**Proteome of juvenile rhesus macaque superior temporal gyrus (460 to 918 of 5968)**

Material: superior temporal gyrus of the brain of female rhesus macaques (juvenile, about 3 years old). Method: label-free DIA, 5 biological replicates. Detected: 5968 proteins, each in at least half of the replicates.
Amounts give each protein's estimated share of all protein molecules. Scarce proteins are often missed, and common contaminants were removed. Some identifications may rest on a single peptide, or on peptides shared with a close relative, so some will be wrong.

460. PHD finger protein 24 (KIAA1045) [290 ppm]
461. Annexin (ANXA5) [290 ppm]
462. A0A1D5QW59 [290 ppm]
463. A0A1D5QTA7 [290 ppm]
464. A0A1D5Q9M8 [290 ppm]
465. Calnexin (EGK_17229) [280 ppm]
466. A0A1D5R3V0 [280 ppm]
467. Radixin (RDX) [280 ppm]
468. Ras-related protein Rab-7a (RAB7A) [280 ppm]
469. Vacuolar protein sorting-associated protein 35 (VPS35) [280 ppm]
470. Profilin (PFN1) [280 ppm]
471. Up-regulated during skeletal muscle growth protein 5 (USMG5) [280 ppm]
472. 2-oxoglutarate dehydrogenase complex component E1 (OGDH) [280 ppm]
473. S-formylglutathione hydrolase (ESD) [280 ppm]
474. Neuronal growth regulator 1 (NEGR1) [280 ppm]
475. Synapsin III (SYN3) [280 ppm]
476. Clathrin heavy chain (CLTCL1) [280 ppm]
477. CDGSH iron-sulfur domain-containing protein 1 (UBE2D1) [270 ppm]
478. A-type potassium channel modulatory protein DPP6 (DPP6) [270 ppm]
479. NADH dehydrogenase [ubiquinone] iron-sulfur protein 2, mitochondrial (NDUFS2) [270 ppm]
480. Secernin-1 isoform a (SCRN1) [270 ppm]
481. Dihydropteridine reductase (QDPR) [270 ppm]
482. CB1 cannabinoid receptor-interacting protein 1 (CNRIP1) [270 ppm]
483. Glutathione S-transferase (GSTM1) [270 ppm]
484. A0A1D5Q4P4 [270 ppm]
485. Serine/threonine-protein phosphatase 2A activator (PTPA) [270 ppm]
486. Tropomodulin 2 (TMOD2) [270 ppm]
487. H9Z620 [270 ppm]
488. Leucine-rich PPR motif-containing protein, mitochondrial (LRPPRC) [270 ppm]
489. A0A1D5Q473 [260 ppm]
490. Myosin light polypeptide 6 (MYL6) [260 ppm]
491. A0A1D5QV72 [260 ppm]
492. Adipose specific 2 (C10orf116) [260 ppm]
493. Actin related protein 1A (ACTR1A) [260 ppm]
494. Phosphoserine aminotransferase (PSAT1) [260 ppm]
495. EH domain-containing protein 1 (EHD1) [260 ppm]
496. F6TVL9 [260 ppm]
497. A0A1D5RL49 [260 ppm]
498. S-phase kinase-associated protein 1 (A0A1D5R1M9) [260 ppm]
499. Synaptojanin-1 (EGK_13297) [260 ppm]
500. ATP synthase complex subunit 8 (ATP8) [260 ppm]
501. Apolipoprotein E (APOE) [260 ppm]
502. Copine-6 (CPNE6) [260 ppm]
503. Serine/threonine-protein kinase DCLK1 (DCLK1) [260 ppm]
504. Protein phosphatase 1 regulatory subunit 7 (EGK_04990) [260 ppm]
505. calcium/calmodulin-dependent protein kinase (CAMK2D) [250 ppm]
506. Lymphocyte antigen 6H (LY6H) [250 ppm]
507. Lactoylglutathione lyase (GLO1) [250 ppm]
508. Guanine nucleotide-binding protein subunit gamma (GNG3) [250 ppm]
509. Glutathione S-transferase 3, mitochondrial (MGST3) [250 ppm]
510. Chronophin (PDXP) [250 ppm]
511. Dynactin subunit 2 (DCTN2) [250 ppm]
512. NADH dehydrogenase [ubiquinone] 1 subunit C2 (NDUFC2) [250 ppm]
513. Stress-induced-phosphoprotein 1 (STIP1) [250 ppm]
514. F6WRZ0 [250 ppm]
515. Heat shock 70 kDa protein 4 (HSPA4) [250 ppm]
516. Sidoreflexin (SFXN3) [250 ppm]
517. Profilin (PFN2) [250 ppm]
518. NADH dehydrogenase [ubiquinone] iron-sulfur protein 5 (F7EJW4) [250 ppm]
519. Cilia- and flagella-associated protein 410 (CFAP410) [250 ppm]
520. Protein kinase cAMP-dependent type II regulatory subunit beta (PRKAR2B) [250 ppm]
521. Endoplasmic reticulum chaperone BIP (HSPA5) [250 ppm]
522. Elongation factor 1-beta (EEF1B2) [240 ppm]
523. A0A1D5QW22 [240 ppm]
524. A0A1D5Q3P3 [240 ppm]
525. Malic enzyme (ME3) [240 ppm]
526. Discs large MAGUK scaffold protein 2 (DLG2) [240 ppm]
527. F7HAK4 [240 ppm]
528. Heterogeneous nuclear ribonucleoprotein U (HNRNPU) [240 ppm]
529. H9Z708 [240 ppm]
530. Actin-related protein 2/3 complex subunit (ARPC1A) [240 ppm]
531. Ig-like domain-containing protein (F6RL33) [240 ppm]
532. Myosin light chain 12B (MYL12A) [240 ppm]
533. Alpha-endosulfine (ENSA) [240 ppm]
534. FHA domain-containing protein (EGK_20176) [240 ppm]
535. Versican core protein (VCAN) [240 ppm]
536. NADH dehydrogenase [ubiquinone] flavoprotein 2, mitochondrial (NDUFV2) [240 ppm]
537. Reticulon (Q4FZ96) [240 ppm]
538. Electron transfer flavoprotein subunit beta (ETFB) [240 ppm]
539. Isocitrate dehydrogenase [NAD] subunit, mitochondrial (IDH3B) [230 ppm]
540. Serine/threonine-protein phosphatase (PPP2CB) [230 ppm]
541. Actin-related protein 2/3 complex subunit 3 (ARPC3) [230 ppm]
542. Solute carrier family 12 member 5 (SLC12A5) [230 ppm]
543. T-complex protein 1 subunit epsilon (CCT5) [230 ppm]
544. ST13 Hsp70 interacting protein (ST13) [230 ppm]
545. Actin related protein 3B (ACTR3B) [230 ppm]
546. Alpha-1,4 glucan phosphorylase (PYGB) [230 ppm]
547. Endophilin-B2 (SH3GLB2) [230 ppm]
548. LanC-like protein 2 (LANCL2) [230 ppm]
549. Neural cell adhesion molecule L1 (L1CAM) [230 ppm]
550. A0A1D5R999 [230 ppm]
551. NADH dehydrogenase [ubiquinone] 1 beta subcomplex subunit 6 (NDUFB6) [230 ppm]
552. Probable proton-coupled zinc antiporter SLC30A3 (SLC30A3) [230 ppm]
553. Small ribosomal subunit protein uS2 (LOC106996346) [230 ppm]
554. Glucose 1,6-bisphosphate synthase (PGM2L1) [230 ppm]
555. F6T9P0 [220 ppm]
556. Cystatin-B (CSTB) [220 ppm]
557. Atlastin-1 (ATL1) [220 ppm]
558. A0A1D5R070 [220 ppm]
559. Parathymosin (PTMS) [220 ppm]
560. NADH dehydrogenase [ubiquinone] 1 beta subcomplex subunit 4 (NDUFB4) [220 ppm]
561. A0A1D5QJG0 [220 ppm]
562. Pentatricopeptide repeat-containing protein 1, mitochondrial (ATP5MF) [220 ppm]
563. Contactin-associated protein 1 (EGK_08747) [220 ppm]
564. Dynamin-like GTPase OPA1, mitochondrial (OPA1) [220 ppm]
565. Cysteine-rich protein 2 (CRIP2) [210 ppm]
566. Rap1 GTPase-GDP dissociation stimulator 1 (RAP1GDS1) [210 ppm]
567. Ubiquinol-cytochrome c reductase hinge protein (LOC708660) [210 ppm]
568. A0A1D5Q4L1 [210 ppm]
569. A0A1D5R8E2 [210 ppm]
570. A0A1D5R084 [210 ppm]
571. Centromere/kinetochore protein zw10 homolog (ZW10) [210 ppm]
572. Anion exchange protein (SLC4A4) [210 ppm]
573. Small ribosomal subunit protein uS3 (RPS3) [210 ppm]
574. A0A1D5R054 [210 ppm]
575. A0A1D5R8D1 [210 ppm]
576. F7DCY3 [210 ppm]
577. F7HJ40 [210 ppm]
578. SAMM50 sorting and assembly machinery component (SAMM50) [210 ppm]
579. Torsin-1A-interacting protein 1 (EGK_01892) [210 ppm]
580. Histone H2A (H2AC21) [210 ppm]
581. Receptor expression-enhancing protein (REEP5) [210 ppm]
582. Hydroxyacylglutathione hydrolase, mitochondrial (EGK_12355) [210 ppm]
583. Fatty acid binding protein 7 (FABP7) [210 ppm]
584. Guanine nucleotide-binding protein subunit alpha (GNAQ) [210 ppm]
585. A0A1D5QTJ0 [210 ppm]
586. Splicing factor proline and glutamine rich (SFPQ) [210 ppm]
587. A0A1D5R7T7 [200 ppm]
588. Band 4.1-like protein 2 isoform a (EPB41L2) [200 ppm]
589. small monomeric GTPase (HRAS) [200 ppm]
590. Transporter (SLC6A1) [200 ppm]
591. Ubiquitin thioesterase OTUB1 (OTUB1) [200 ppm]
592. Glutathione S-transferase (GSTM3) [200 ppm]
593. ATP synthase peripheral stalk subunit F6, mitochondrial (ATP5PF) [200 ppm]
594. NADH-ubiquinone oxidoreductase chain 3 (ND3) [200 ppm]
595. T-complex protein 1 subunit alpha (TCP1) [200 ppm]
596. A0A1D5R544 [200 ppm]
597. F7DV12 [200 ppm]
598. T-complex protein 1 subunit delta (CCT4) [200 ppm]
599. Cytosolic non-specific dipeptidase (CNDP1) [200 ppm]
600. H9FRU4 [200 ppm]
601. Elongation factor 2 (EEF2) [200 ppm]
602. A0A1D5Q182 [200 ppm]
603. NADH dehydrogenase [ubiquinone] 1 alpha subcomplex subunit 5 (NDUFA5) [200 ppm]
604. F-actin-capping protein subunit alpha (CAPZA2) [190 ppm]
605. Low molecular weight phosphotyrosine protein phosphatase (EGK_05014) [190 ppm]
606. Gamma-adducin isoform b (ADD3) [190 ppm]
607. Myosin-9 (MYH9) [190 ppm]
608. Anti-quaternary epitope monoclonal antibody heavy chain (F1D884) [190 ppm]
609. Myelin-associated glycoprotein (CD22) [190 ppm]
610. glutaminase (GLS2) [190 ppm]
611. Growth factor receptor-bound protein 2 (GRB2) [190 ppm]
612. V-type proton ATPase subunit C (ATP6V1C1) [190 ppm]
613. SH3-containing GRB2-like protein 3-interacting protein 1 (SGIP1) [190 ppm]
614. DnaJ homolog subfamily C member 5 (DNAJC5) [190 ppm]
615. F7F1P8 [190 ppm]
616. Aldo-keto reductase family 1 member B10 (AKR1B10) [190 ppm]
617. Oxidation resistance protein 1 (OXR1) [190 ppm]
618. RNA-binding protein 45 (RBM45) [190 ppm]
619. Ubiquitin carboxyl-terminal hydrolase (USP5) [190 ppm]
620. F7BA07 [190 ppm]
621. Ornithine aminotransferase (OAT) [190 ppm]
622. Adenosylhomocysteinase (AHCY) [190 ppm]
623. phosphopyruvate hydratase (EGK_00189) [190 ppm]
624. Arp2/3 complex 34 kDa subunit (ARPC2) [190 ppm]
625. CYFIP related Rac1 interactor B (CYRIB) [190 ppm]
626. F6Y7M3 [190 ppm]
627. F6UFR3 [190 ppm]
628. RNA helicase (DDX17) [190 ppm]
629. CALRETICULIN=RUBELLA virus RNA binding protein (Q9TS71) [190 ppm]
630. Peptidyl-prolyl cis-trans isomerase (PIN1) [190 ppm]
631. Dihydropyrimidinase-related protein 5 (DPYSL5) [180 ppm]
632. Cell adhesion molecule 4 (CADM4) [180 ppm]
633. Myosin IG (MYO1G) [180 ppm]
634. A0A1D5R4A9 [180 ppm]
635. SH3 domain containing GRB2 like 3, endophilin A3 (SH3GL3) [180 ppm]
636. PAK4-inhibitor INKA1 (INKA1) [180 ppm]
637. Guided entry of tail-anchored proteins factor 3, ATPase (GET3) [180 ppm]
638. Glycerol-3-phosphate dehydrogenase (GPD2) [180 ppm]
639. Protein NDRG4 (NDRG4) [180 ppm]
640. small monomeric GTPase (RALA) [180 ppm]
641. Fumarylacetoacetate hydrolase domain containing 2A (FAHD2A) [180 ppm]
642. Drebrin (DBN1) [180 ppm]
643. Cysteine dioxygenase (CDO1) [180 ppm]
644. 5'-3' exonuclease PLD3 (PLD3) [180 ppm]
645. FXYD domain-containing ion transport regulator (FXYD6) [180 ppm]
646. small monomeric GTPase (RAB5C) [180 ppm]
647. F7HKR1 [180 ppm]
648. Heat shock protein 105 kDa (HSPH1) [180 ppm]
649. Guanine nucleotide-binding protein subunit beta-5 (GNB5) [170 ppm]
650. NADH-ubiquinone oxidoreductase chain 5 (ND5) [170 ppm]
651. Uncharacterized protein (NEFH) [170 ppm]
652. UTP--glucose-1-phosphate uridylyltransferase (UGP2) [170 ppm]
653. Ras-related protein Rab-15 (RAB15) [170 ppm]
654. A0A1D5QX99 [170 ppm]
655. cAMP-dependent protein kinase (PRKACB) [170 ppm]
656. A0A1D5QNQ0 [170 ppm]
657. SRC kinase signaling inhibitor 1 (SRCIN1) [170 ppm]
658. Large ribosomal subunit protein P2 (RPLP2) [170 ppm]
659. A0A1D5Q361 [170 ppm]
660. Methylmalonate-semialdehyde/malonate-semialdehyde dehydrogenase [acylating], mitochondrial (ALDH6A1) [170 ppm]
661. Unconventional myosin-Va (MYO5A) [170 ppm]
662. D-3-phosphoglycerate dehydrogenase (PHGDH) [170 ppm]
663. A0A1D5RDX6 [170 ppm]
664. Calcium dependent secretion activator (CADPS) [170 ppm]
665. NADH dehydrogenase [ubiquinone] 1 beta subcomplex subunit 8, mitochondrial (NDUFB8) [170 ppm]
666. A0A1D5Q3F5 [170 ppm]
667. Actin-related protein 3 (ACTR3) [170 ppm]
668. Ras-related protein Rap-2 (RAP2B) [170 ppm]
669. H9H2N4 [170 ppm]
670. MAGUK p55 subfamily member 6 (PALS2) [170 ppm]
671. Alpha-soluble NSF attachment protein (NAPA) [170 ppm]
672. Succinate dehydrogenase [ubiquinone] iron-sulfur subunit, mitochondrial (SDHB) [170 ppm]
673. Pyridoxal kinase (PDXK) [160 ppm]
674. PRA1 family protein (PRAF2) [160 ppm]
675. Transmembrane emp24 domain-containing protein 9 (TMED9) [160 ppm]
676. Cytochrome c oxidase subunit (EGK_04259) [160 ppm]
677. Protein kinase C (PRKCB) [160 ppm]
678. Lamin-B2 (LMNB2) [160 ppm]
679. Anion exchange protein (SLC4A10) [160 ppm]
680. F6XR95 [160 ppm]
681. Myosin light chain kinase 2, skeletal/cardiac muscle (MYLK2) [160 ppm]
682. Transaldolase (TALDO1) [160 ppm]
683. A0A1D5QEH5 [160 ppm]
684. Septin 9 (SEPTIN9) [160 ppm]
685. Clusterin (CLU) [160 ppm]
686. Carbonic anhydrase (EGK_08613) [160 ppm]
687. Inorganic pyrophosphatase (PPA1) [160 ppm]
688. Cytochrome c oxidase subunit 7C, mitochondrial (COX7C) [160 ppm]
689. A0A1D5RB34 [160 ppm]
690. Phosphoglucomutase 1 (PGM1) [160 ppm]
691. NADH dehydrogenase [ubiquinone] 1 beta subcomplex subunit 3 (NDUFB3) [160 ppm]
692. Endothelin B receptor-like protein 2 (GPR37L1) [160 ppm]
693. Signal-regulatory protein beta-1 (EGK_02585) [160 ppm]
694. Voltage-dependent calcium channel subunit alpha-2/delta-1 (CACNA2D1) [160 ppm]
695. Synaptic vesicle membrane protein VAT-1-like protein-like protein (EGK_13027) [160 ppm]
696. Mitochondrial import receptor subunit TOM20 homolog (TOMM20) [160 ppm]
697. calcium/calmodulin-dependent protein kinase (CAMK2G) [160 ppm]
698. Platelet-activating factor acetylhydrolase IB subunit alpha1 (PAFAH1B3) [160 ppm]
699. V-type proton ATPase subunit D (ATP6V1D) [160 ppm]
700. Peptidyl-prolyl cis-trans isomerase (PPIB) [160 ppm]
701. Mitochondrial import receptor subunit TOM70 (TOMM70) [150 ppm]
702. Synaptic Ras GTPase activating protein 1 (SYNGAP1) [150 ppm]
703. Myosin-11 (MYH11) [150 ppm]
704. PH and SEC7 domain-containing protein 3 isoform b (PSD3) [150 ppm]
705. 2,4-dienoyl-CoA reductase [(3E)-enoyl-CoA-producing], mitochondrial (DECR1) [150 ppm]
706. T-complex protein 1 subunit eta (CCT7) [150 ppm]
707. Single-stranded DNA-binding protein, mitochondrial (SSBP1) [150 ppm]
708. A0A1D5Q6M3 [150 ppm]
709. Src substrate cortactin (CTTN) [150 ppm]
710. aldose reductase (AKR1B1) [150 ppm]
711. F7HS46 [150 ppm]
712. A0A1D5RDY2 [150 ppm]
713. Quinone oxidoreductase (ERICH3) [150 ppm]
714. Abl interactor 2 (ABI2) [150 ppm]
715. Heat shock 70 kDa protein 4L (HSPA4L) [150 ppm]
716. Enoyl-CoA hydratase, mitochondrial (EGK_20210) [150 ppm]
717. PRA1 family protein (ARL6IP5) [150 ppm]
718. Phosphatidylinositol transfer protein alpha isoform (PITPNA) [150 ppm]
719. Wiskott-Aldrich syndrome protein family member (WASF1) [150 ppm]
720. A0A1D5Q150 [150 ppm]
721. ADP-ribosylation factor (ARF5) [150 ppm]
722. calcium/calmodulin-dependent protein kinase (CAMK2B) [150 ppm]
723. Serine/arginine-rich splicing factor 1 (SRSF1) [150 ppm]
724. Neuronal pentraxin-1 (NPTX1) [150 ppm]
725. Mitochondrial carrier homolog 2 (EGK_06285) [150 ppm]
726. Pterin-4-alpha-carbinolamine dehydratase (PCBD1) [150 ppm]
727. AU RNA binding methylglutaconyl-CoA hydratase (AUH) [150 ppm]
728. Acylphosphatase (EGK_18389) [150 ppm]
729. Dynactin subunit 1 (DCTN1) [150 ppm]
730. Inositol-1-monophosphatase (IMPA1) [150 ppm]
731. Auxilin (DNAJC6) [150 ppm]
732. Dynein light intermediate chain (EGK_12173) [150 ppm]
733. 1,5-anhydro-D-fructose reductase (AKR1E2) [150 ppm]
734. Glutamate receptor (GRIA2) [150 ppm]
735. T-complex protein 1 subunit beta (CCT2) [150 ppm]
736. A0A1D5QD84 [150 ppm]
737. A0A1D5R2J4 [150 ppm]
738. Renin receptor (ATP6AP2) [150 ppm]
739. A0A1D5RK31 [140 ppm]
740. Platelet-activating factor acetylhydrolase IB subunit alpha (PAFAH1B1) [140 ppm]
741. Small ribosomal subunit protein uS13 (EGK_14778) [140 ppm]
742. A0A1D5QJC4 [140 ppm]
743. Isobutyryl-CoA dehydrogenase, mitochondrial (EGK_07119) [140 ppm]
744. Ankyrin repeat and sterile alpha motif domain containing 1B (ANKS1B) [140 ppm]
745. small monomeric GTPase (RAB10) [140 ppm]
746. F6SEH5 [140 ppm]
747. Electron transfer flavoprotein subunit alpha (ETFA) [140 ppm]
748. UV excision repair protein RAD23 (RAD23B) [140 ppm]
749. A0A1D5QNS3 [140 ppm]
750. Peptidyl-prolyl cis-trans isomerase (EGK_13474) [140 ppm]
751. A0A1D5Q5N4 [140 ppm]
752. Proteasome subunit alpha type (PSMA4) [140 ppm]
753. Tubulin beta chain (EGK_13138) [140 ppm]
754. Syntaxin-7 (STX7) [140 ppm]
755. Kinesin-like protein (KIF5C) [140 ppm]
756. Glutaredoxin-1 (GLRX) [140 ppm]
757. ATP-dependent RNA helicase (DDX1) [140 ppm]
758. Leucine-rich glioma-inactivated protein 1 (LGI1) [140 ppm]
759. Alpha-actinin-4 (ACTN4) [140 ppm]
760. Long-chain specific acyl-CoA dehydrogenase, mitochondrial (KANSL1L) [140 ppm]
761. F6T0E0 [140 ppm]
762. Heme-binding protein 1 (HEBP1) [140 ppm]
763. RAB1A, member RAS onco family (RAB1A) [140 ppm]
764. Enoyl-CoA delta isomerase 1, mitochondrial (ECI1) [140 ppm]
765. Guanidinoacetate N-methyltransferase (GAMT) [140 ppm]
766. Calcyclin-binding protein (CACYBP) [140 ppm]
767. Cofilin-2 (CFL2) [140 ppm]
768. Far upstream element-binding protein 2 (KHSRP) [140 ppm]
769. A0A1D5R005 [140 ppm]
770. Neurocan core protein (EGK_10356) [140 ppm]
771. Guanine nucleotide-binding protein G(z) subunit alpha (GNAZ) [140 ppm]
772. Large ribosomal subunit protein uL11 (RPL12) [140 ppm]
773. Non-POU domain-containing octamer-binding protein (NONO) [140 ppm]
774. Dynein light chain roadblock (DYNLRB1) [140 ppm]
775. F6VS17 [140 ppm]
776. Small ribosomal subunit protein uS15 (RPS13) [130 ppm]
777. VAMP associated protein B and C (VAPB) [130 ppm]
778. ADP-ribosylation factor GTPase-activating protein 1 (ARFGAP1) [130 ppm]
779. A0A1D5R5M1 [130 ppm]
780. Purine rich element binding protein B (PURB) [130 ppm]
781. 2-iminobutanoate/2-iminopropanoate deaminase (HRSP12) [130 ppm]
782. Transcription factor A, mitochondrial (TFAM) [130 ppm]
783. Glutathione S-transferase omega (GSTO1) [130 ppm]
784. F6SCE9 [130 ppm]
785. Heterogeneous nuclear ribonucleoprotein A1 isoform b (HNRNPA1) [130 ppm]
786. Protein SCAI (SCAI) [130 ppm]
787. Galectin (LGALSL) [130 ppm]
788. F7ESL0 [130 ppm]
789. F7BSH9 [130 ppm]
790. Ganglioside-induced differentiation-associated protein 1 (GDAP1) [130 ppm]
791. NADH dehydrogenase [ubiquinone] 1 alpha subcomplex subunit 12 (NDUFA12) [130 ppm]
792. Hippocalcin-like protein 1 (HPCAL1) [130 ppm]
793. enoyl-CoA hydratase (HADHA) [130 ppm]
794. Small glutamine-rich tetratricopeptide repeat-containing protein beta (SGTB) [130 ppm]
795. A0A1D5QGC0 [130 ppm, detected in 4 of 5]
796. ATP binding cassette subfamily A member 13 (ABCA13) [130 ppm]
797. Small VCP interacting protein (SVIP) [130 ppm]
798. G7NA88 [130 ppm]
799. NADH dehydrogenase [ubiquinone] 1 alpha subcomplex subunit 11 (NDUFA11) [130 ppm]
800. NADH dehydrogenase [ubiquinone] 1 alpha subcomplex subunit 6 (EGK_03108) [130 ppm]
801. peptidylprolyl isomerase (FKBP2) [130 ppm]
802. Calcium-transporting ATPase (ATP2B3) [130 ppm]
803. Phenylalanine--tRNA ligase beta subunit (FARSB) [130 ppm]
804. A0A1D5QDQ9 [130 ppm]
805. Amine oxidase (MAOA) [130 ppm]
806. Nucleolin (EGK_04889) [130 ppm]
807. Acyl-CoA-binding protein (DBI) [130 ppm]
808. F7E891 [130 ppm]
809. F6V489 [130 ppm]
810. Catenin beta-1 (CTNNB1) [130 ppm]
811. Alanine--tRNA ligase (AARS) [130 ppm]
812. E2 ubiquitin-conjugating enzyme (UBE2D3) [130 ppm]
813. Sorting nexin-3 (SNX3) [130 ppm]
814. Haloacid dehalogenase-like hydrolase domain-containing protein 2 (HDHD2) [130 ppm]
815. Vacuolar ATPase assembly integral membrane protein VMA21 (VMA21) [130 ppm]
816. G7MS39 [130 ppm]
817. Hepatic and glial cell adhesion molecule (HEPACAM) [130 ppm]
818. Guanine nucleotide-binding protein G(s) subunit alpha (LOC694289) [130 ppm]
819. Heterogeneous nuclear ribonucleoprotein H3 isoform a (HNRNPH3) [130 ppm]
820. Calbindin (CALB1) [130 ppm]
821. Gamma-aminobutyric acid receptor subunit alpha-1 (GABRA1) [130 ppm]
822. A0A1D5QWN7 [130 ppm]
823. diphosphoinositol-polyphosphate diphosphatase (NUDT3) [130 ppm]
824. 60S acidic ribosomal protein P0 (GCN1) [130 ppm]
825. Tropomyosin 1 (TPM1) [130 ppm]
826. Copine-9 (CPNE9) [130 ppm]
827. Hydroxyacyl-coenzyme A dehydrogenase, mitochondrial (HADH) [120 ppm]
828. Importin subunit beta-1 (KPNB1) [120 ppm]
829. Ribonuclease inhibitor (LOC720791) [120 ppm]
830. Tropomyosin 4 (TPM4) [120 ppm]
831. PITH domain-containing protein 1 (PITHD1) [120 ppm]
832. I2CTI4 [120 ppm]
833. Phosphodiesterase (ARAP1) [120 ppm]
834. A0A1D5Q4L3 [120 ppm]
835. Calcium-transporting ATPase (ATP2B4) [120 ppm]
836. 60S ribosomal protein L29 (RPL29) [120 ppm]
837. Dmx like 2 (DMXL2) [120 ppm]
838. Creatine kinase U-type, mitochondrial (EGK_17428) [120 ppm]
839. A0A1D5QS02 [120 ppm]
840. Fumarate hydratase, mitochondrial (FH) [120 ppm]
841. F6WPP9 [120 ppm]
842. Programmed cell death 6-interacting protein (PDCD6IP) [120 ppm]
843. Carbonyl reductase (NADPH) (EGK_13264) [120 ppm]
844. AP-3 complex subunit beta (AP3B2) [120 ppm]
845. Dual specificity protein phosphatase (DUSP3) [120 ppm]
846. ATP-dependent RNA helicase A (DHX9) [120 ppm]
847. Phosphofurin acidic cluster sorting protein 1 (PACS1) [120 ppm]
848. Cytochrome b5 type B (CYB5B) [120 ppm]
849. Plexin-A4 (PLXNA4) [120 ppm]
850. Gephyrin (GPHN) [120 ppm]
851. Vacuolar protein sorting-associated protein 29 (VPS29) [120 ppm]
852. Actin-related protein 2 (ACTR2) [120 ppm]
853. Tubulin-folding cofactor B (EGK_10515) [120 ppm]
854. 4-trimethylaminobutyraldehyde dehydrogenase (ALDH9A1) [120 ppm]
855. Adenosylhomocysteinase (EGK_01062) [120 ppm]
856. Small ribosomal subunit protein eS28 (RPS28) [120 ppm]
857. WD repeat-containing protein 7 (WDR7) [120 ppm]
858. E3 ubiquitin-protein ligase RBX1 (EGK_03077) [120 ppm]
859. Apolipoprotein A-I (APOA1) [120 ppm]
860. NEDD8-conjugating enzyme UBC12 (UBE2M) [120 ppm]
861. Leucine rich repeats and IQ motif containing 1 (LRRIQ1) [120 ppm]
862. Transporter (SLC6A17) [120 ppm]
863. 2'-5'-oligoadenylate synthase 3 (OAS3) [120 ppm]
864. A0A1D5RKZ4 [120 ppm]
865. A0A1D5QLC1 [120 ppm]
866. Kinesin-like protein (KIF2A) [120 ppm]
867. DIRAS family GTPase 2 (DIRAS2) [110 ppm]
868. F6QED1 [110 ppm]
869. Spectrin beta chain (SPTBN2) [110 ppm]
870. Protein BRICK1 (BRK1) [110 ppm]
871. Acyl-coenzyme A thioesterase 13 (ACOT13) [110 ppm]
872. Beta-2-syntrophin (VPS4A) [110 ppm]
873. A0A1D5QEL7 [110 ppm]
874. Myosin-10 (MYH10) [110 ppm]
875. I2CYD2 [110 ppm]
876. Isoleucine--tRNA ligase, mitochondrial (IARS2) [110 ppm]
877. Na(+)/H(+) exchange regulatory cofactor NHE-RF1 (NHERF1) [110 ppm]
878. Putative G-protein coupled receptor 158 (EGK_19529) [110 ppm]
879. Wolframin (WFS1) [110 ppm]
880. G7MTQ3 [110 ppm]
881. Neutral cholesterol ester hydrolase 1 (NCEH1) [110 ppm]
882. F7GNS6 [110 ppm]
883. ELAV-like protein (ELAVL4) [110 ppm]
884. Mitochondrial proton/calcium exchanger protein (LETM1) [110 ppm]
885. Guanine nucleotide-binding protein subunit gamma (GNG12) [110 ppm]
886. Elongin-C (ELOC) [110 ppm]
887. A0A1D5QB83 [110 ppm]
888. Fatty acid synthase (FASN) [110 ppm]
889. IQ motif and Sec7 domain ArfGEF 2 (IQSEC2) [110 ppm]
890. TATA-box binding protein associated factor 15 (TAF15) [110 ppm]
891. Nuclear transport factor 2 (NUTF2) [110 ppm]
892. Serine/threonine-protein phosphatase 2A 55 kDa regulatory subunit B (PPP2R2A) [110 ppm]
893. A0A1D5QMI0 [110 ppm]
894. F6ZCC4 [110 ppm]
895. FAU ubiquitin like and ribosomal protein S30 fusion (FAU) [110 ppm]
896. Gamma-aminobutyric acid receptor-associated protein-like 2 (GABARAPL2) [110 ppm]
897. ADP-ribosylation factor-like protein 3 (EGK_20021) [110 ppm]
898. F6RVK6 [110 ppm]
899. E2 ubiquitin-conjugating enzyme (UBE2D2) [110 ppm]
900. A0A1D5RA11 [110 ppm]
901. Methanethiol oxidase (SELENBP1) [110 ppm]
902. Alpha-1-syntrophin (SNTA1) [110 ppm]
903. AFG3-like protein 2 (EGK_09507) [110 ppm]
904. A0A1D5RL54 [110 ppm]
905. Fatty acid binding protein 5 (FABP5) [110 ppm]
906. Serine and arginine rich splicing factor 7 (SRSF7) [110 ppm]
907. Heterogeneous nuclear ribonucleoprotein U-like protein 2 (HNRNPUL2) [110 ppm]
908. Proteasome subunit alpha type (PSMA1) [110 ppm]
909. Charged multivesicular body protein 5 (CHMP5) [110 ppm]
910. Heteroous nuclear ribonucleoprotein L (HNRNPL) [110 ppm]
911. A0A1D5R456 [110 ppm]
912. Serotransferrin (EGK_12095) [110 ppm]
913. NAD(P)H-hydrate epimerase (APOA1BP) [110 ppm]
914. Ras-related protein Rab-4 (RAB4A) [110 ppm]
915. A0A1D5Q0B2 [110 ppm]
916. A0A1D5R9W4 [110 ppm]
917. Cadherin-13 (CDH13) [110 ppm]
918. Proteasome subunit alpha type (PSMA3) [110 ppm]